Title: Bacteroides thetaiotaomicron BT_2441 (Putative 5-nucleotidase/2,3-cyclic phosphodiesterase) [Q8A506]

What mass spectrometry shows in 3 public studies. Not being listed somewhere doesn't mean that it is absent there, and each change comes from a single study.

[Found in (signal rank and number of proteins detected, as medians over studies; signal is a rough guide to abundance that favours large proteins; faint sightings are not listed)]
• cultured cells	#1400 of 2000 (1 study)

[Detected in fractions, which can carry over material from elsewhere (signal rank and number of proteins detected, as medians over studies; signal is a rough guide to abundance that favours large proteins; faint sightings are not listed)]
• cultured cells, membranes	#560 of 3200 (1 study)

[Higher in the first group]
• Bacteroides thetaiotaomicron VPI-5482 cultures in minimal medium | soy protein vs glucose as sole carbon source | 2× (n=3)